Targeted metabolite levels in liver of control male Wistar rats at the 2-week time point

Liver tissue was taken from untreated male Wistar rats kept on a standard maintenance diet for two weeks. They served as controls in a toxicology study of two drugs that lower thyroid hormone levels. Tissue extracts were quantified with a commercial targeted kit that covers amino acids, biogenic amines, bile acids, acylcarnitines and several lipid classes.

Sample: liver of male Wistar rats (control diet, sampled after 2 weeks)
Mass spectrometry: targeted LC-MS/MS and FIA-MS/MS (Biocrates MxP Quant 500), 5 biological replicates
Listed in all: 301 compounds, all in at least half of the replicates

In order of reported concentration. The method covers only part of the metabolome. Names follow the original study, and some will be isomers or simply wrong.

| compound | found in |
| --- | --- |
| Lactic acid | 5/5 |
| Glutamic acid | 5/5 |
| Alanine | 5/5 |
| Glycine | 5/5 |
| Xanthine | 5/5 |
| Hypoxanthine | 5/5 |
| Betaine | 5/5 |
| FA 18:2 | 5/5 |
| Glutamine | 5/5 |
| Serine | 5/5 |
| Lysine | 5/5 |
| Leucine | 5/5 |
| Threonine | 5/5 |
| Valine | 5/5 |
| Proline | 5/5 |
| Choline | 5/5 |
| Histidine | 5/5 |
| Ornithine | 5/5 |
| Succinic acid | 5/5 |
| Arachidonic acid | 5/5 |
| Tyrosine | 5/5 |
| beta-Alanine | 5/5 |
| Isoleucine | 5/5 |
| Carnitine | 5/5 |
| Methionine | 5/5 |
| Phenylalanine | 5/5 |
| Docosahexaenoic acid | 5/5 |
| Cysteine | 5/5 |
| Indole | 3/5 |
| Aspartic acid | 5/5 |
| Homocysteine | 5/5 |
| LPC 20:4 | 5/5 |
| Asparagine | 5/5 |
| PC 38:4 | 5/5 |
| Tryptophan | 5/5 |
| PC 36:4 | 5/5 |
| 2-Aminobutyric acid | 5/5 |
| Taurocholic acid | 5/5 |
| Eicosapentaenoic acid | 5/5 |
| LPC 16:0 | 4/5 |
| GABA | 5/5 |
| Citrulline | 5/5 |
| TG 18:2_34:2 | 5/5 |
| LPC 18:2 | 4/5 |
| Spermidine | 5/5 |
| TG 16:0_36:3 | 5/5 |
| TG 18:2_34:1 | 5/5 |
| PC 38:6 | 5/5 |
| LPC 18:0 | 4/5 |
| TG 16:0_36:4 | 5/5 |
| Sarcosine | 5/5 |
| Tauromuricholic acid | 5/5 |
| TG 18:1_34:2 | 4/5 |
| PC 34:2 | 4/5 |
| 3-Methylhistidine | 5/5 |
| trans-4-Hydroxyproline | 5/5 |
| 2-Aminoadipic acid | 5/5 |
| Aconitic acid | 4/5 |
| TG 18:2_36:3 | 5/5 |
| TG 20:4_34:2 | 5/5 |
| DG 18:2_18:2 | 5/5 |
| Creatinine | 3/5 |
| TG 18:2_36:4 | 5/5 |
| PC 36:2 | 4/5 |
| FA 20:3 | 5/5 |
| Taurodeoxycholic acid | 5/5 |
| PC 40:6 | 5/5 |
| TG 18:1_34:1 | 3/5 |
| TG 18:1_36:3 | 4/5 |
| PC 38:5 | 5/5 |
| TG 16:0_36:2 | 4/5 |
| Kynurenine | 5/5 |
| TG 16:0_34:2 | 3/5 |
| LPC 18:1 | 4/5 |
| TG 18:1_36:4 | 4/5 |
| DG 18:1_18:2 | 5/5 |
| CAR 2:0 | 5/5 |
| Histamine | 5/5 |
| Asymmetric dimethylarginine | 5/5 |
| TG 18:2_36:2 | 4/5 |
| 3-Aminoisobutyric acid or 3-Aminobutyric acid | 5/5 |
| Spermine | 5/5 |
| TG 20:4_36:4 | 5/5 |
| TG 20:4_36:3 | 5/5 |
| Methionine sulfoxide | 5/5 |
| TG 22:6_34:2 | 5/5 |
| 1-Methylhistidine | 5/5 |
| TG 20:4_34:1 | 5/5 |
| TG 16:0_34:1 | 3/5 |
| DG 16:0_18:2 | 5/5 |
| TG 18:2_34:3 | 5/5 |
| Taurochenodeoxycholic acid | 5/5 |
| TG 18:3_34:2 | 5/5 |
| SM 16:0;O2 | 4/5 |
| TG 18:1_36:2 | 3/5 |
| TG 18:1_34:3 | 4/5 |
| TG 16:0_36:5 | 5/5 |
| PC 34:1 | 3/5 |
| TG 16:0_38:6 | 5/5 |
| Trigonelline | 5/5 |
| TG 18:2_32:0 | 3/5 |
| TG 18:2_36:5 | 5/5 |
| TG 16:0_34:3 | 4/5 |
| TG 18:2_38:6 | 5/5 |
| Glycocholic acid | 5/5 |
| TG 20:4_36:2 | 5/5 |
| TG 16:1_36:3 | 4/5 |
| Anserine | 5/5 |
| TG 18:2_38:5 | 5/5 |
| TG 18:3_34:1 | 4/5 |
| PC O-38:4 | 5/5 |
| PC 32:0 | 4/5 |
| TG 20:5_34:2 | 5/5 |
| Trimethylamine N-oxide | 4/5 |
| CAR 3:0 | 5/5 |
| SDMA | 5/5 |
| TG 18:3_36:3 | 4/5 |
| TG 18:2_32:1 | 3/5 |
| TG 18:2_34:0 | 3/5 |
| TG 22:6_34:1 | 5/5 |
| TG 16:1_36:4 | 4/5 |
| TG 16:1_34:2 | 3/5 |
| TG 22:5_34:2 | 5/5 |
| Homoarginine | 5/5 |
| TG 18:1_36:5 | 4/5 |
| Putrescine | 5/5 |
| TG 20:4_34:3 | 5/5 |
| TG 18:3_36:4 | 5/5 |
| TG 16:0_38:5 | 5/5 |
| TG 16:1_34:1 | 3/5 |
| TG 20:4_36:5 | 5/5 |
| PC 36:5 | 4/5 |
| PC 36:3 | 3/5 |
| 5-Aminovaleric acid | 5/5 |
| TG 18:2_36:1 | 3/5 |
| PC O-40:1 | 5/5 |
| Proline betaine | 5/5 |
| TG 18:1_38:6 | 5/5 |
| PC 34:3 | 4/5 |
| TG 18:2_38:4 | 5/5 |
| TG 16:0_40:7 | 5/5 |
| TG 18:0_34:2 | 4/5 |
| Phenylacetylglycine | 5/5 |
| PC 40:5 | 5/5 |
| TG 16:1_36:2 | 4/5 |
| TG 16:0_40:6 | 5/5 |
| TG 18:2_32:2 | 4/5 |
| TG 16:0_40:8 | 5/5 |
| TG 22:4_34:2 | 5/5 |
| LPC 16:1 | 4/5 |
| TG 20:5_36:3 | 5/5 |
| DG 18:2_20:4 | 5/5 |
| TG 18:0_36:3 | 3/5 |
| TG 18:3_36:2 | 4/5 |
| DG 18:2_18:3 | 5/5 |
| PC O-40:4 | 5/5 |
| TG 18:1_38:5 | 4/5 |
| PC 36:1 | 3/5 |
| TG 18:1_36:1 | 3/5 |
| PC O-36:4 | 4/5 |
| TG 20:5_34:1 | 5/5 |
| LPC 20:3 | 4/5 |
| LPC 17:0 | 5/5 |
| TG 16:0_38:7 | 5/5 |
| CE 20:4 | 3/5 |
| DG 18:1_18:1 | 5/5 |
| TG 22:5_34:1 | 4/5 |
| TG 18:1_32:2 | 3/5 |
| TG 18:2_34:4 | 5/5 |
| TG 22:6_34:3 | 5/5 |
| DG 16:1_18:2 | 4/5 |
| PC O-38:0 | 5/5 |
| PC 34:4 | 5/5 |
| Glycodeoxycholic acid | 5/5 |
| Cystine | 5/5 |
| TG 18:3_34:3 | 4/5 |
| TG 18:0_36:4 | 3/5 |
| TG 16:1_34:3 | 4/5 |
| TG 16:0_38:4 | 4/5 |
| TG 14:0_36:3 | 3/5 |
| TG 20:3_34:2 | 4/5 |
| TG 16:1_32:0 | 3/5 |
| TG 14:0_36:4 | 4/5 |
| TG 20:4_34:0 | 5/5 |
| PC 32:1 | 4/5 |
| TG 18:2_33:2 | 4/5 |
| TG 20:5_36:2 | 5/5 |
| TG 20:4_32:2 | 5/5 |
| TG 22:5_34:3 | 5/5 |
| TG 20:3_36:4 | 5/5 |
| TG 20:4_32:1 | 4/5 |
| SM 24:1;O2 | 3/5 |
| PC O-40:6 | 5/5 |
| TG 18:1_34:4 | 4/5 |
| SM 24:0;O2 | 3/5 |
| TG 16:1_36:5 | 4/5 |
| Serotonin | 4/5 |
| TG 20:4_32:0 | 4/5 |
| TG 18:1_38:7 | 4/5 |
| TG 16:0_38:3 | 4/5 |
| TG 20:3_36:3 | 4/5 |
| TG 18:1_36:6 | 5/5 |
| TG 18:3_38:6 | 5/5 |
| Cer 18:1;O2/16:0 | 4/5 |
| PC O-38:5 | 3/5 |
| TG 18:2_33:1 | 3/5 |
| p-Cresol sulfate | 3/5 |
| TG 20:3_34:1 | 4/5 |
| TG 16:1_32:1 | 3/5 |
| PC O-38:6 | 4/5 |
| PC O-42:3 | 4/5 |
| TG 18:0_34:3 | 4/5 |
| SM 18:0;O2 | 3/5 |
| PC O-36:2 | 3/5 |
| TG 18:1_33:2 | 3/5 |
| PC 38:3 | 3/5 |
| PC 40:4 | 4/5 |
| TG 18:0_38:6 | 3/5 |
| TG 20:2_34:2 | 4/5 |
| TG 16:0_36:6 | 3/5 |
| CAR 4:1 | 5/5 |
| PC 32:2 | 4/5 |
| TG 22:6_32:0 | 4/5 |
| TG 22:5_32:1 | 3/5 |
| TG 20:1_34:2 | 3/5 |
| CAR 5:0 | 5/5 |
| TG 17:1_34:2 | 3/5 |
| TG 20:1_34:1 | 3/5 |
| TG 18:2_35:2 | 4/5 |
| TG 22:6_32:1 | 4/5 |
| TG 16:1_38:5 | 4/5 |
| TG 20:3_36:5 | 4/5 |
| TG 18:1_33:1 | 3/5 |
| Glycoursodeoxycholic acid | 5/5 |
| Glycochenodeoxycholic acid | 5/5 |
| Cer 18:1;O2/24:0 | 4/5 |
| TG 20:2_34:1 | 3/5 |
| PC 40:3 | 4/5 |
| PC O-34:1 | 3/5 |
| DG 18:0_20:4 | 4/5 |
| TG 18:3_32:1 | 3/5 |
| TG 20:4_33:2 | 4/5 |
| Cer 18:1;O2/22:0 | 3/5 |
| PC O-36:5 | 3/5 |
| TG 18:3_36:1 | 3/5 |
| TG 18:1_35:2 | 3/5 |
| PC O-34:2 | 3/5 |
| PC 36:6 | 5/5 |
| TG 18:3_38:5 | 5/5 |
| TG 20:3_34:3 | 3/5 |
| Taurolithocholic acid | 5/5 |
| HexCer 18:1;O2/23:0 | 3/5 |
| SM 24:1;O3 | 4/5 |
| PC O-38:2 | 4/5 |
| TG 17:0_36:3 | 3/5 |
| TG 16:0_38:2 | 3/5 |
| Indoxyl sulfate | 3/5 |
| TG 16:0_37:3 | 4/5 |
| PC O-40:5 | 3/5 |
| TG 18:1_32:3 | 3/5 |
| CAR 18:2 | 4/5 |
| TG 20:5_34:0 | 3/5 |
| TG 17:1_36:4 | 3/5 |
| PC O-40:3 | 3/5 |
| TG 18:2_35:3 | 3/5 |
| TG 16:1_38:4 | 3/5 |
| HexCer 18:1;O2/16:0 | 4/5 |
| PC O-32:1 | 3/5 |
| TG 17:0_36:4 | 3/5 |
| Cer 18:1;O2/24:1 | 3/5 |
| CAR 16:0 | 3/5 |
| TG 20:1_34:3 | 3/5 |
| PC 32:3 | 5/5 |
| TG 17:2_36:3 | 3/5 |
| SM 22:3;O2 | 5/5 |
| TG 18:1_35:3 | 3/5 |
| TG 20:2_32:1 | 3/5 |
| Cer 18:1;O2/20:0 | 4/5 |
| PC O-34:3 | 3/5 |
| PC O-34:0 | 3/5 |
| TG 16:1_38:3 | 3/5 |
| LPC 28:1 | 3/5 |
| SM 16:1;O3 | 4/5 |
| CAR 4:0 | 3/5 |
| LPC 26:1 | 3/5 |
| PC 42:5 | 3/5 |
| CAR 18:0 | 3/5 |
| Cer 18:2;O2/22:0 | 4/5 |
| Cer 18:1;O2/18:0 | 3/5 |
| SM 22:2;O3 | 3/5 |
| Hex3Cer 18:1;O2/18:0 | 3/5 |
| TG 20:2_36:5 | 3/5 |
| CAR 3:1 | 3/5 |
| TG 17:1_38:5 | 3/5 |
| Deoxycholic acid | 3/5 |
| PC 30:2 | 5/5 |
| Cer 18:2;O2/18:0 | 3/5 |
| HexCer 18:2;O2/18:0 | 4/5 |
| PC O-30:1 | 3/5 |
| Cer 18:2;O2/18:1 | 5/5 |
| Cer 18:2;O2/23:0 | 3/5 |

Lactate and free amino acids such as glutamate, alanine and glycine lead the list, with the purine breakdown products xanthine and hypoxanthine close behind. These purines can build up as ATP is degraded after the tissue is removed.